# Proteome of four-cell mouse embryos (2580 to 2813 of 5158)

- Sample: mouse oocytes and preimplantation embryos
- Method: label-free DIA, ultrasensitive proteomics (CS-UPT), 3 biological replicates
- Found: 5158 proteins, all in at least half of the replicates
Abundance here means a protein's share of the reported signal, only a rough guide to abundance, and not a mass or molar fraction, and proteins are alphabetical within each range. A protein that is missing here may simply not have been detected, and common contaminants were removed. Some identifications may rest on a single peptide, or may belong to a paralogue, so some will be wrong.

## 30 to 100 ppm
Aacs; Abcb1b; Acadl; Agpat2; Ahctf1; Ahcyl1; Akap4; Aktip.
Aldoc; Alkbh5; Angel2; Ap3m1; Apex1; Arf6; Armc6; Arpc5.
Asap1; Asph; Atp5pf; B2m; Babam2; Baz2a; Bcat1; Becn1.
Bet1; Bloc1s3; Bmp2k; Bnip3l; Bod1; Brat1; Brca2; Brix1.
Brme1; C1qbp; Cacybp; Capg; Carm1; Carnmt1; Cdh1; Cdk11b.
Cdk2; Cers5; Cfap97; Chp1; Commd2; Crnkl1; Cstf1; Cstf2t.
Cstf3; Ctsc; Ddx24; Ddx4; Ddx54; Dnajc21; Dock9; Ehd1.
Ehd2; Entpd2; Entpd6; Epb41; Epg5; Ergic2; Ero1b; Exosc3.
Exosc4; Fam221a; Fam83g; Fars2; Fibp; Fig4; Flot1; Fnta.
Fntb; Fth1; Ftsj3; Gatad2b; Gfm2; Glcci1; Gosr1; Gpc4.
Gripap1; Hagh; Higd1a; Hikeshi; Hmgn5; Igf2bp2; Impa1; Ipo4.
Iqsec1; Itch; Kif4; Lap3; Ldhd; Lhpp; Lig4; Ltv1.
Lzic; Macroh2a1; Magt1; Mccc1; Mcub; Mepce; Mia3; Mier3.
Mipep; Mob2; Mpdz; Mphosph8; Mrpl38; Mrpl43; Mrps28; mt-Co3.
Mta2; Mtss1; Mug1; Myo5a; Naca; Napsa; Ncaph; Ncoa5.
Ndfip2; Ndufb9; Nemf; Nom1; Nop58; Nsmce3; Nudt19; Numa1.
Nup155; Nxn; Osbpl8; Oxr1; Paat; Pam16; Pbk; Pcm1.
Pdha2; Pdia5; Pepd; Phospho2; Phyhipl; Picalm; Pin1; Pip4p1.
Plec; Ppil1; Ppp2r2a; Prdm16; Prpsap2; Psap; Q9D9H8 (Mitochondrial protein C2orf69 homolog); Rab35.
Rab8b; Raf1; Ralgps2; Rbbp6; Rchy1; Rgs10; Rhbdd1; Rhbdf2.
Rimklb; Rnf14; Rnf141; Rnf216; Rnf34; Rps21; Rpusd4; Rrp1.
Rtn3; Sar1b; Sdad1; Seh1l; Selenoo; Slain2; Slc25a46; Slc27a1.
Slc35a2; Slc7a2; Slc9a8; Slk; Smap2; Smchd1; Snap29; Snrpb2.
Snx16; Sorbs2; Spcs3; Sphk2; Srp9; Stk24; Stx6; Supt4h1a/Supt4h1b.
Synj2bp; Tarbp2; Tbc1d10a; Tbcb; Tial1; Timm9; Timmdc1; Tmem19.
Tmem59; Tom1l2; Tomm20; Tomm40; Top3b; Tor1aip1; Tpx2; Trappc6b.
Trmt1; Trps1; Trrap; Txn2; Txndc2; Ubap2; Ube2j1; Ubxn6.
Uggt1; Ulk1; Uros; Usp10; Usp16; Utp18; Vcpkmt; Vipas39.
Vps35l; Vps52; Vti1a; Washc2; Wdhd1; Wdr47; Wfs1; Xylb.
Ykt6; Zmpste24.